Title: Felis catus Phosphatidylinositol 5-phosphate 4-kinase type-2 alpha (PIP4K2A)

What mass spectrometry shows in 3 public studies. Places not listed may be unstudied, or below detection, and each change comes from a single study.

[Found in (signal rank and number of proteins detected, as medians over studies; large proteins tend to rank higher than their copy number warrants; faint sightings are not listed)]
• brain  rank 610 of 1300 (1 study)
• blood serum  rank 1000 of 1600 (1 study)
• renal cortex  rank 1400 of 2600 (1 study)
• renal medulla  rank 1600 of 2400 (1 study)